Os09g0556200 (Os09g0556200 protein) in Oryza sativa

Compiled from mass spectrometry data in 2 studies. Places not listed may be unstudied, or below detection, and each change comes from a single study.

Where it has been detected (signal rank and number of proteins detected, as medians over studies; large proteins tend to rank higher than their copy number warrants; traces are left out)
shoot (Oryza sativa with Rhizoctonia solani) — no. 2100 of 4300 (1 study)
seedling — no. 2100 of 4200 (1 study)
shoot — no. 2400 of 4300 (1 study)